**PCBP3 (Poly(rC) binding protein 3) in Sus scrofa [I3LRF8]**

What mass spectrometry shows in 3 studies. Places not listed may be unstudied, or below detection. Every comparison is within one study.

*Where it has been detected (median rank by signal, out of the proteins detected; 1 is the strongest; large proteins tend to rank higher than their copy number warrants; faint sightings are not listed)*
- pancreas | no. 3800 of 6900 (1 study)
- cerebral cortex | no. 3100 of 4600 (1 study)
- caudate nucleus | no. 3400 of 5100 (1 study)
- pituitary gland | no. 4500 of 6400 (1 study)